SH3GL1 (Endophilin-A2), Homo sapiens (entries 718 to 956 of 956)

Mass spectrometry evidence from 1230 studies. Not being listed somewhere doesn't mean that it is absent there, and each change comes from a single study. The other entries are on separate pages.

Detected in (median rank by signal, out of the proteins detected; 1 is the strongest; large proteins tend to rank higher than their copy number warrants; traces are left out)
- SIG-M5 cells | no. 3100 of 5800 (1 study)
- C-28/I2 cells | no. 2600 of 3800 (1 study)
- myocardium | no. 3300 of 6000 (1 study)
- peripheral blood leukocytes | no. 2700 of 4100 (1 study)
- RS4;11 cells | no. 3300 of 5800 (1 study)
- NIH:OVCAR-3 cells | no. 3100 of 4900 (1 study)
- interventricular septum | no. 3500 of 5400 (1 study)
- fibroblasts (Homo sapiens with Human betaherpesvirus 5) | no. 4000 of 6900 (1 study)
- peripheral blood leukemia cells | no. 3700 of 5600 (3 studies, 3200 to 3700)
- SCaBER cells | no. 3700 of 5400 (1 study)
- peripheral blood AML blasts | no. 3800 of 5500 (1 study)
- patient-derived tumoroids | no. 4200 of 6600 (1 study)
- PEO1 cells | no. 4100 of 6300 (1 study)
- OV231 cells | no. 4500 of 7200 (1 study)

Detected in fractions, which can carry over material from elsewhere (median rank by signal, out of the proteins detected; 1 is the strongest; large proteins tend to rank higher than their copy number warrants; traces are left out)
- SK-MEL-147 cells, extracellular vesicles | no. 22 of 500 (1 study)
- HIPEC cells, extracellular vesicles | no. 54 of 2200 (1 study)
- LAPC-4 cells, extracellular vesicles | no. 110 of 5600 (1 study)
- HIPEC cells, extracellular vesicles (Homo sapiens with Human betaherpesvirus 5) | no. 79 of 2300 (1 study)
- IGR37 cells, insoluble secretome fraction | no. 42 of 420 (1 study)
- BxPC-3 cells, extracellular vesicles | no. 180 of 3600 (2 studies, 150 to 200)
- OMM2.5 cells, extracellular vesicles | no. 210 of 1600 (1 study)
- N/TERT keratinocytes, cell surface | no. 300 of 2800 (1 study)
- brain microvascular endothelial cells, extracellular vesicles | no. 330 of 2900 (1 study)
- salivary pellicle, pellicle | no. 130 of 450 (1 study)
- BxPC-3 cells, extracellular vesicles (Homo sapiens with Rattus norvegicus) | no. 200 of 960 (1 study)
- brain microvessels, microvessels | no. 270 of 1600 (1 study)
- HBEC34-KT cells, culture medium | no. 530 of 5000 (1 study)
- iPSC-derived astrocytes, extracellular vesicles (Homo sapiens with JC polyomavirus) | no. 450 of 3600 (1 study)
- MCF10A cells, extracellular vesicles | no. 240 of 1000 (1 study)
- iPSC-derived astrocytes, extracellular vesicles | no. 460 of 3600 (1 study)
- fibroblasts, cytosol | no. 600 of 6100 (1 study)
- BEAS-2B cells, cytoplasm | no. 520 of 3800 (1 study)
- fibroblasts, cytosol (Homo sapiens with Murine respirovirus) | no. 660 of 5900 (1 study)
- Expi293F cells, extracellular vesicles | no. 460 of 2900 (1 study)
- amniotic fluid, extracellular vesicles | no. 600 of 4100 (2 studies, 520 to 670)
- vascular smooth muscle cells, extracellular vesicles | no. 580 of 3900 (1 study)
- HEK293T cells, extracellular vesicles | no. 460 of 2100 (3 studies, 170 to 470)
- urine, extracellular vesicles | no. 400 of 1500 (1 study)
- iPSC-derived astrocytes, culture medium | no. 580 of 3100 (1 study)
- Jurkat cells, extracellular vesicles | no. 700 of 4600 (1 study)
- foreskin fibroblasts, cytoplasm | no. 810 of 5900 (1 study)
- RPE1 cells, DNA-protein cross-links | no. 500 of 2200 (1 study)
- hippocampus, RIPA buffer extract | no. 680 of 4200 (1 study)
- IMR-90 cells, soluble fraction | no. 900 of 7100 (1 study)
- NCI-H358 cells in decellularized lung scaffold, extracellular matrix extract (Homo sapiens with Rattus norvegicus) | no. 580 of 3000 (1 study)
- MDA-MB-231 cells, membranes | no. 720 of 4300 (1 study)
- K562 cells, NP-40-soluble fraction | no. 800 of 5400 (1 study)
- cerebral cortex, synaptoneurosomes | no. 830 of 5400 (1 study)
- K562 cells, lysosomal insoluble fraction | no. 680 of 3600 (1 study)
- fetal cortex cerebroids, soluble ECM fraction | no. 620 of 2800 (1 study)
- ARPE-19 cells, extracellular vesicles | no. 490 of 1700 (1 study)
- virions (Zaire ebolavirus with Homo sapiens) | no. 690 of 3300 (1 study)
- MDA-MB-231 cells, cytosol | no. 790 of 4200 (1 study)
- Huh7 cells, cytoplasm | no. 930 of 5700 (1 study)
- HEK293F cells, cytoplasm | no. 940 of 5700 (1 study)
- BEAS-2B cells, nucleus | no. 740 of 3600 (1 study)
- hippocampus, lysis buffer extract | no. 820 of 4300 (1 study)
- seminal plasma, extracellular vesicles | no. 590 of 2200 (1 study)
- engineered vascular tissue, soluble extract | no. 1100 of 8100 (1 study)
- MIA PaCa-2 cells, soluble fraction | no. 570 of 2000 (1 study)
- retina, lysis buffer extract | no. 860 of 4400 (1 study)
- IMR-90 cells, insoluble fraction | no. 1100 of 7300 (1 study)
- fetal cortex cerebroids, cellular CHAPS-soluble fraction | no. 710 of 2700 (1 study)
- HEK293F cells, cytosol | no. 740 of 2900 (1 study)
- cancer-associated fibroblasts, culture medium | no. 900 of 4100 (1 study)
- HUVEC, culture medium | no. 790 of 3100 (1 study)
- A549 cells, late endosomes (Homo sapiens with Influenza A virus) | no. 1200 of 7200 (1 study)
- A549 cells, early endosomes (Homo sapiens with Influenza A virus) | no. 1300 of 7400 (1 study)
- retina, RIPA buffer extract | no. 1000 of 4600 (1 study)
- lung cancer cell lines, culture medium | no. 1000 of 4100 (1 study)
- iPSC-derived motor neurons, synaptosomes | no. 910 of 3300 (1 study)
- HEK293 cells, soluble fraction | no. 1000 of 4200 (1 study)
- HEK293 cells, cytosol | no. 960 of 3500 (1 study)
- HCT116 cells, membranes | no. 1000 of 3800 (1 study)
- NLF cells, plasma membrane | no. 1100 of 4300 (1 study)
- pancreatic cancer cell lines, culture medium | no. 1100 of 4100 (1 study)
- NBL-S cells, plasma membrane | no. 1200 of 4800 (1 study)
- iPSC-derived cardiac fibroblast matrix, decellularized extracellular matrix | no. 1300 of 5700 (1 study)
- colorectal cancer cell lines, culture medium | no. 1200 of 4100 (1 study)
- angular gyrus, sarkosyl-insoluble fraction | no. 1200 of 4000 (1 study)
- MDA-MB-231 cells, nucleus | no. 1300 of 4600 (1 study)
- neuroblastoma xenograft, plasma membrane | no. 1300 of 4400 (1 study)
- engineered vascular tissue, ECM-enriched extract (guanidine) | no. 1700 of 7800 (1 study)
- NGP cells, plasma membrane | no. 1400 of 5500 (1 study)
- NB-EBC1 cells, plasma membrane | no. 1400 of 5000 (1 study)
- metastatic melanoma tissue, extracellular vesicles | no. 1600 of 6000 (1 study)
- HEK293T cells, microsomes | no. 1800 of 6400 (1 study)
- fibroblasts, organelles (Homo sapiens with Murine respirovirus) | no. 2000 of 6700 (1 study)

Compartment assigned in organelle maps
- cytosol | U2OS cells, Flp-In 293 cells, HFFF2 cells, HEK293 cells, SGBS adipocytes, SGBS preadipocytes, iNeurons, iPSC-CMs, A549 cells

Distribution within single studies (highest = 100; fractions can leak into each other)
- kidney cancer cell lines 100, autonomic ganglia cancer cell lines 94, urinary tract cancer cells 79, soft tissue cancer cell lines 75, down to biliary tract cancer cell lines 25
- cortical neurons 100, neural progenitor cells 79, induced pluripotent stem cells 43
- liver sinusoidal endothelial cells 100, hepatic stellate cells 96, Kupffer cells 20, hepatocytes 2
- foreskin fibroblasts 100, induced pluripotent stem cells 72, embryoid bodies 56
- induced pluripotent stem cells 100, RKO cells 88, HT-29 cells 50
- UT-7 cells 100, KG-1a cells 36, OCI-AML5 cells 35, U-937 cells 34, down to RS4;11 cells 12
- RPMI-7951 cells 100, A375 cells 63, G-361 cells 57, SH-4 cells 48, down to SK-MEL-1 cells 36
- COR-L24 cells 100, TT cells 43, KYSE-270 cells 24, SU.86.86 cells 21
- HFE cells 100, MKN cells 61, NUGC cells 32
- HUVEC 100, iPSC-derived endothelial cells 58, induced pluripotent stem cells 23
- fractions of trophectoderm stem cells: whole 100, extracellular vesicles 90
- CAL-33 cells 100, SK-N-AS cells 76, HEK293T cells 73, Jurkat cells 22
- vertebra 100, skull 81, pelvis 44
- SNU-387 cells 100, Hep3B cells 81, Huh7 cells 75, HLE cells 53, down to SNU-182 cells 26
- NCI-H1975 cells 100, LPS141 cells 86, NCI-H2030 cells 66, SK-MEL-147 cells 66, down to Jurkat cells 19
- SW1990 cells 100, Panc 10.05 cells 86, AsPC-1 cells 65, MIA PaCa-2 cells 56, down to PANC-1 cells 31
- SNU-387 cells 100, Hep3B cells 82, Huh7 cells 76, HLE cells 53, down to SNU-182 cells 26
- NCI-H23 cells culture medium 100, NCI-H1975 cells culture medium 76, NCI-H1437 cells culture medium 34
- pancreatic stellate cells 100, PANC-1 and stellate cell co-culture 45, PANC-1 cells 36
- SK-OV-3 cells 100, A2780 cells 38, IGROV1 cells 38, KURAMOCHI cells 37, down to NIH:OVCAR-3 cells 18
- fractions of HEK293T cells: whole 100, microsomes 46, REEP5-positive ER membrane vesicles 22
- fractions of MDA-MB-231 cells: small extracellular vesicles 100, large extracellular vesicles 45, blebbisomes 45, motile vesicles 43

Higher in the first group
- term vs second trimester gestation — extracellular vesicles isolated from human amniotic fluid — 1.7x (n=6)
- 24 h after induction vs uninduced, both DMSO vehicle — chromatin fraction of human BLaER1 cells — 2.1x (n=3)
- bone marrow (immature) reticulocytes vs circulating reticulocytes — human bone marrow reticulocytes vs human circulating reticulocytes isolated from peripheral blood — 1.6x (n=4)
- triple-negative breast tumor vs matched adjacent non-tumor tissue — surgically resected breast tissue from patients with triple-negative breast cancer — 1.6x (n=9)
- SARS-CoV-2 infection (24 h) vs mock — human Calu-3 cells — 1.6x (n=3)
- hESC-macrophage engraftment vs no macrophages, day 3 — engineered cardiac microtissues from human embryonic stem cell-derived cardiomyocytes and fibroblasts — 1.7x (n=7)
- TWS119 (7 µmol/L) vs DMSO — chronically stimulated human primary CD8+ T cells expanded in culture — 1.9x (n=3)
- day 70 vs day 0 of differentiation — human cerebral organoids derived from stem cells — 1.6x (n=4)
- day 120 vs day 0 of differentiation — human cerebral organoids derived from stem cells — 1.9x (n=4)
- 96 h after BCR stimulation vs before stimulation — primary chronic lymphocytic leukemia B cells from peripheral blood of patients, cultured ex vivo — 2.1x (n=6)
- differentiated cells vs stem cells — differentiated epithelial cells of human colon organoids grown in vitro vs stem cells of human colon organoids grown in vitro — 1.5x (n=3)
- cortical organoids (IDMA medium) vs undifferentiated iPSCs — 10-week cortical organoids differentiated from human induced pluripotent stem cells vs human induced pluripotent stem cells (UCLiOO017-A-1 line) — 2.8x (n=3)
- cortical organoids (BrainPhys medium) vs undifferentiated iPSCs — 10-week cortical organoids differentiated from human induced pluripotent stem cells vs human induced pluripotent stem cells (UCLiOO017-A-1 line) — 1.8x (n=3)
- CSC-enriched spheroids in serum-free 3D culture vs adherent parental cells in serum-containing medium — human HCT116 colorectal cancer cells — 1.5x (n=3)
- GTPBP8 knockout vs wild type — mitochondria isolated from human HEK293 cells — 1.6x (n=3)
- day 40 neurons vs undifferentiated iPSCs — human iPSC-derived NGN2-induced glial-free excitatory neurons (igNeurons) differentiated from iPSCs — 1.6x (n=3)
- iPSC-derived endothelial cells (day 21) vs undifferentiated iPSCs — human iPSC-derived endothelial cells vs human induced pluripotent stem cells — 2.2x (n=3)
- day 17 of differentiation vs day 0 — human induced pluripotent stem cells differentiated into keratinocytes in culture — 2x (n=5)
- apical-out suspension culture vs Matrigel culture, both in differentiation medium for 6 days — human jejunal enteroids derived from adult stem cells — 1.6x (n=4)
- MYLIP knockdown vs non-targeting control — lysosomes isolated by Lyso-IP from human K562 CRISPRi cells (total lysosomal extract) — 1.4x (n=3)
- ATP6V1E1 knockdown vs non-targeting control — lysosomes isolated by Lyso-IP from human K562 CRISPRi cells (total lysosomal extract) — 1.7x (n=3)
- RUNX1 depletion vs control — RNA-crosslinked protein interphase (OOPS) from human KU812 cells — 1.4x (n=3)
- neural progenitor cells vs pluripotent stem cells — neural progenitor cells differentiated from human induced pluripotent stem cells vs human induced pluripotent stem cells — 1.9x (n=6)
- day 8 vs day 0 of neuronal induction, 2D culture — human ReNcell neural stem cells differentiated into neurons — 1.5x (n=2)
- palbociclib alone (enlarged) vs palbociclib plus Torin1 for 6 days — human RPE1 cells arrested in G1 with palbociclib — 1.3x (n=3)
- MZ1-resistant vs parental — human SUM159 breast cancer cells — 1.8x (n=4)
- fibroid vs myometrium — uterine fibroid tissue from women undergoing surgery vs uterine myometrium tissue from women undergoing surgery for uterine fibroids — 1.3x (n=39)

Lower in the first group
- 22Rv1 prostate cancer cells vs benign RWPE-1 cells, both in MEM — human 22Rv1 prostate cancer cells vs human RWPE-1 benign prostate epithelial cells — 3.1x (n=3)
- adipogenic differentiation (14 days) vs undifferentiated — human bone marrow-derived mesenchymal stromal cells expanded in culture — 1.8x (n=5)
- STM METTL3 inhibitor vs DMSO — cultured human cells — 1.3x (n=4)
- 120 days of differentiation vs undifferentiated stem cells — human neocortex-derived neuroepithelial stem cell cultures — 1.6x (n=2)
- embryoid bodies vs iPSCs — embryoid bodies differentiated from human hi12 iPSCs vs human hi12 induced pluripotent stem cells — 1.3x (n=3)
- embryoid body differentiation vs undifferentiated stem cells — embryoid bodies differentiated from human H9 embryonic stem cells vs human H9 embryonic stem cells — 1.3x (n=3)
- Barrett's esophagus vs normal esophagus — esophageal biopsies from humans — 3.3x (n=5)
- miR-34a vs negative control siRNA — human HEK293T cells — 1.6x (n=5)
- abasic-modified miR-34a vs negative control siRNA — human HEK293T cells — 1.3x (n=5)
- day 12 of hepatogenic differentiation vs day 0 undifferentiated — human induced pluripotent stem cells undergoing hepatogenic differentiation — 1.7x (n=4)
- day 12 of HC3X differentiation vs day 0 undifferentiated — human induced pluripotent stem cells undergoing hepatogenic differentiation — 1.7x (n=4)
- day 20 of HC3X differentiation vs day 0 undifferentiated — human induced pluripotent stem cells undergoing hepatogenic differentiation — 2x (n=4)
- HNF4A DNA-binding domain deletion vs wild type, at day 9 — hepatic progenitor cells (day 9 of differentiation) derived from human embryonic stem cells — 2.2x (n=4)
- HCMV infection (48 h) vs mock, in wild-type cells — human HFF-1 foreskin fibroblasts — 1.5x (n=4)
- HCMV infection (72 h) vs mock, in wild-type cells — human HFF-1 foreskin fibroblasts — 1.9x (n=4)
- HCMV infection (72 h) vs mock, in ZAP knockout cells — human HFF-1 foreskin fibroblasts — 1.8x (n=4)
- Torin2 (24 h) vs DMSO — human HMC3 microglial cells — 1.7x (n=3)
- miR-940 overexpression vs control pre-miR transfection — human HT-1080 fibrosarcoma cells — 1.9x (n=4)
- Ngn2-induced neurons (18 days) vs hiPSCs — human hiPSC-derived Ngn2-induced neurons vs human hiPSCs — 1.8x (n=2)
- day 4 vs day 0 of neuronal differentiation — H9 human embryonic stem cells differentiating into induced neurons by NGN2 induction — 1.5x (n=2)
- day 6 vs day 0 of neuronal differentiation — H9 human embryonic stem cells differentiating into induced neurons by NGN2 induction — 1.5x (n=2)
- day 8 vs day 0 of neuronal differentiation — H9 human embryonic stem cells differentiating into induced neurons by NGN2 induction — 1.5x (n=2)
- day 10 vs day 0 of neuronal differentiation — H9 human embryonic stem cells differentiating into induced neurons by NGN2 induction — 1.5x (n=2)
- day 12 vs day 0 of neuronal differentiation — H9 human embryonic stem cells differentiating into induced neurons by NGN2 induction — 1.4x (n=2)
- day 15 vs day 9 of differentiation — human iPSC-derived NGN2-induced glial-free excitatory neurons (igNeurons) differentiated from iPSCs — 1.9x (n=3)
- day 7 of neuronal induction vs undifferentiated iPSCs — human iPSC-derived cells carrying doxycycline-inducible NGN2, cultured feeder-free — 2.1x (n=3)
- day 14 of neuronal induction vs undifferentiated iPSCs — human iPSC-derived cells carrying doxycycline-inducible NGN2, cultured feeder-free — 1.6x (n=3)
- iPSC 201B7 vs parental dermal fibroblasts — human induced pluripotent stem cells 201B7 vs human dermal fibroblasts HDF1388 in culture — 2.2x (n=3)
- day 60 vs day 5 of maturation, cTnC D65A mutant — human iPSC-derived cardiomyocytes — 5.4x (n=3)
- day 3 vs day 0 of doxycycline-induced NGN3 differentiation — human NGN3-inducible iPSC-derived neurons (NGN3m line) differentiated in culture — 1.6x (n=3)
- day 5 vs day 0 of doxycycline-induced NGN3 differentiation — human NGN3-inducible iPSC-derived neurons (NGN3m line) differentiated in culture — 2x (n=3)
- day 4 of differentiation vs day 0 iPSCs — human Ff-I01 iPSCs differentiated into hepatocyte-like cells in 2D culture — 1.4x (n=2)
- day 7 of differentiation vs day 0 iPSCs — human Ff-I01 iPSCs differentiated into hepatocyte-like cells in 2D culture — 2.2x (n=3)
- day 9 of differentiation vs day 0 iPSCs — human Ff-I01 iPSCs differentiated into hepatocyte-like cells in 2D culture — 1.7x (n=3)
- day 11 of differentiation vs day 0 iPSCs — human Ff-I01 iPSCs differentiated into hepatocyte-like cells in 2D culture — 1.6x (n=3); this study has 2 more such comparisons
- LNCaP prostate cancer cells vs benign RWPE-1 cells, both in MEM — human LNCaP prostate cancer cells vs human RWPE-1 benign prostate epithelial cells — 2.2x (n=3)
- STARD7 shRNA knockdown vs control shRNA — human MCF7 breast cancer cells — 3.3x (n=3)
- Plasmax vs DMEM culture medium — human MDA-MB-231BR breast cancer cells — quantified only in DMEM (n=3)
- doxycycline-induced EWSR1-FLI1 knockdown vs untreated — human MHH-ES-1 Ewing sarcoma cells with doxycycline-inducible EWSR1-FLI1 shRNA — 1.8x (n=3)
- ALKAL2 with lorlatinib vs ALKAL2 alone, 24 h — human NB1 neuroblastoma cells — 1.4x (n=2)
- 5 uM brequinar (24 h) vs DMSO — human PaTu-8902 pancreatic cancer cells — 1.5x (n=3)
- 500 nM brequinar (7 days) vs DMSO — human PaTu-8902 pancreatic cancer cells — 2.1x (n=3)
- 5 uM brequinar (7 days) vs DMSO — human PaTu-8902 pancreatic cancer cells — 3.1x (n=3)
- PC3 prostate cancer cells vs benign RWPE-1 cells, both in MEM — human PC3 prostate cancer cells vs human RWPE-1 benign prostate epithelial cells — 1.8x (n=3)
- KSFM vs MEM culture medium in RWPE-1 cells — human RWPE-1 benign prostate epithelial cells — 1.5x (n=3)
- retinoic acid in 10% FBS for 6 days vs undifferentiated — human SH-SY5Y neuroblastoma cells — 1.7x (n=3)
- differentiation for 10 days vs undifferentiated, wild type — human SH-SY5Y neuroblastoma cells — 1.6x (n=3)
- doxycycline-induced EWSR1-FLI1 knockdown vs untreated — human SK-ES-1 Ewing sarcoma cells with doxycycline-inducible EWSR1-FLI1 shRNA — 1.6x (n=3)
- 2 days after wounding vs 1 day after wounding — full-thickness skin biopsies from leg wounds of healthy older adults — 1.5x (n=14)
- FB23-2 (8 µM, 24 h) vs DMSO — patient-derived SU-DIPGXIII diffuse midline glioma cells — 1.6x (n=3)
- SW620 vs SW480 cells — human SW620 colorectal adenocarcinoma cells vs human SW480 colorectal adenocarcinoma cells — 1.6x (n=3)

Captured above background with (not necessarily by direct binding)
- FLAG-PLIN5(Δ461-463) pull-down vs FLAG-β-Gal pull-down — anti-FLAG pull-downs from human AC16 cardiomyocytes — quantified only in PLIN5 Δ461-463 IP (n=3)
- extracellular vesicles vs conditioned medium — extracellular vesicles from primary human adipose-derived stem/stromal cells cultured in serum-free medium vs conditioned medium of primary human adipose-derived stem/stromal cells cultured in serum-free medium — quantified only in ASC vesicles (n=3)
- 6psHA pull-down vs biotin alone — pull-downs with NeutrAvidin beads from lysates of human bone marrow stromal cells — 2.3x (n=5)
- APEX-KCNK3 pull-down vs YFP or empty-vector control — streptavidin pull-downs of biotinylated proteins from human cells expressing APEX constructs — quantified only in APEX-KCNK3 (n=3)
- BirA-ADAR1 p150 vs BirA-GFP, both interferon alpha 2a treated — BioID proximity-labeling pull-downs from human Flp-In T-REx 293 cells — quantified only in p150 IFN (n=3)
- anti-PDZD8 immunoprecipitation vs no-antibody control — immunoprecipitates from DSP-crosslinked human HCT116 cells — 2.3x (n=3)
- anti-Protrudin immunoprecipitation vs no-antibody control — immunoprecipitates from DSP-crosslinked human HCT116 cells — 3.9x (n=3)
- BirA*-FLAG-HDLBP induced (doxycycline) vs uninduced, both with biotin — streptavidin pull-downs of biotinylated proteins from human HEK293 Flp-In T-REx cells carrying BirA*-FLAG-HDLBP — quantified only in HDLBP BioID (n=2)
- APEX2-HspB2 with equimolar HspB3 vs APEX2-NLS control — streptavidin pull-downs of biotinylated proteins from human HEK293T cells — 3.9x (n=2)
- wild-type ZFP36L1-APEX2 pull-down vs GFP-APEX2 control — streptavidin pull-downs of APEX2-labelled proteins from human HEK293T cells expressing APEX2 fusion constructs — 2x (n=3)
- Flag-p62 pull-down vs empty vector pull-down — anti-Flag pull-downs from human HEK293T cells — 5.1x (n=3)
- NUDT5-3xFlag pull-down vs untagged control pull-down — anti-FLAG pull-downs from human HEK293T cells — 2.2x (n=3, technical repeats)
- HA-AURORA A pull-down vs empty vector control — anti-HA immunoprecipitates from thymidine-synchronized S-phase human MV4-11 cells — quantified only in AURKA bait (n=2)
- HA-AURORA A pull-down vs empty vector control, both with RNase treatment — anti-HA immunoprecipitates from thymidine-synchronized S-phase human MV4-11 cells — quantified only in AURKA bait +RNase (n=2)

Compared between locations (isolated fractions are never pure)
- cancer-associated fibroblasts vs cancer cell lines — Homo sapiens — 1.8x higher (n=3)
- P2 subpopulation vs unfractionated bulk sEVs — Homo sapiens cardiac progenitor cells extracellular vesicles — 2.3x higher (n=4)
- P1 vs P2 subpopulation — small extracellular vesicles from human cardiac progenitor cell cultures, SEC-separated — 1.6x lower (n=4)
- isolated cerebral vessels vs bulk cortical tissue — cortical brain tissue of healthy adult humans — 5.4x lower (n=4)
- nucleus vs cytoplasm in mock-infected cells — Homo sapiens cultured cells — 15x lower (n=4)
- FOXJ1-positive vs FOXJ1-negative epithelium — laser-microdissected epithelial cells from human fallopian tube lesions and high-grade serous carcinoma — 1.5x lower (n=25)
- fibroblasts vs iPSCs — Homo sapiens — 1.4x higher (n=3)
- nuclear vs cytoplasmic fraction, mock-infected — Homo sapiens foreskin fibroblasts — 4.6x lower (n=3)
- nuclear fraction vs cytoplasmic fraction — Homo sapiens HEK293F cells — 3.6x lower (n=4)
- microsomes vs cell lysate — human HEK293T cells expressing cleavable epitope-tagged REEP5 — 2.3x lower (n=3)
- microsomes vs cell lysate — human HEK293T cells expressing cleavable epitope-tagged SEC61b — 1.7x lower (n=3)
- hepatic stellate cells vs hepatocytes — Homo sapiens — 41x higher (n=3)
- HT-29 cells vs iPSCs — Homo sapiens — 2x lower (n=3)
- HUVECs vs iPSCs — Homo sapiens — 4.1x higher (n=3)
- neurites vs somata, wild-type ZNF804A — Homo sapiens iPSC-derived cortical neurons — 1.9x higher (n=5)
- 100,000 g pellet vs 10,000 g pellet — extracellular vesicles from conditioned medium of human Jurkat cells — 1.6x higher (n=3)
- KURAMOCHI vs NIHOVCAR3 cells — Homo sapiens — 2.1x higher (n=6)
- KURAMOCHI vs CAOV3 cells — Homo sapiens — 1.5x higher (n=6)
- CD44-negative GLAST-negative oligodendrocyte-like cells vs CD44-positive GLAST-positive astrocyte-like cells — sorted cells of the IDH1-mutant astrocytoma-derived line LGG275 after growth factor withdrawal — 1.9x lower (n=3)
- liver sinusoidal endothelial cells vs hepatocytes — Homo sapiens — 41x higher (n=3)
- MCF-7 vs HEK293 cells — Homo sapiens — 2.3x lower (n=3)
- MoVes vs small EVs — extracellular vesicles from human MDA-MB-231 breast cancer cells — 2.3x lower (n=3)
- nucleus vs whole cell input — human neural stem cells — 1.5x lower (n=4)
- nucleus vs cytosol — human neural stem cells — 1.7x lower (n=4)
- skull vs pelvis — Homo sapiens — 1.7x higher (n=15)

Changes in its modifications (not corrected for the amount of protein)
- S14 phosphorylation (Q99961): 30 min anti-IgM stimulation vs unstimulated, both with DMSO solvent — human BL-2 Burkitt lymphoma cells — 1.5x higher (n=2)
- S288 phosphorylation (Q99961): 10% serum (10 min) vs untreated — human cardiac myocytes (HCM) in culture — 1.5x higher (n=4)
- S288 phosphorylation (Q99961): cisplatin for 24 h vs untreated, V5 control cells — human OVCAR5 ovarian cancer cells — 2.4x lower (n=4)
- S288 phosphorylation (Q99961): cisplatin for 24 h vs untreated, V5-CT45 cells — human OVCAR5 ovarian cancer cells — 3.3x lower (n=4)
- S288 phosphorylation (Q99961): okadaic acid vs untreated — human retinal pigment epithelial cells — 1.6x higher (n=3)
- S288 phosphorylation (Q99961): DYRK1B-SFB overexpression (doxycycline, 36 h) vs DYRK1B control line — human RPE1 epithelial cells — 1.9x higher (n=2)
- S288 phosphorylation (Q99961): differentiated adipocytes (solvent) vs preadipocytes — differentiated human SGBS adipocytes at day 12 vs human SGBS preadipocytes — 18x lower (n=4)
- S288 phosphorylation (Q99961): 4 days vs 0 min of differentiation — human pluripotent stem cells differentiating into cerebral organoids — 2.7x higher (n=4)
- S288 phosphorylation (Q99961): 8 days vs 0 min of differentiation — human pluripotent stem cells differentiating into cerebral organoids — 3.4x higher (n=4)
- S288 phosphorylation (Q99961): lipid-tethered Siglec-9 glycopolypeptide vs vehicle, both with LPS for 5 min — CMAS knockout THP-1 macrophages stimulated with LPS — 1.4x lower (n=3)
- T298 phosphorylation (Q99961): LB-100 (4 µM, 12 h) vs untreated — human SW-480 colorectal adenocarcinoma cells — 3.8x higher (n=4)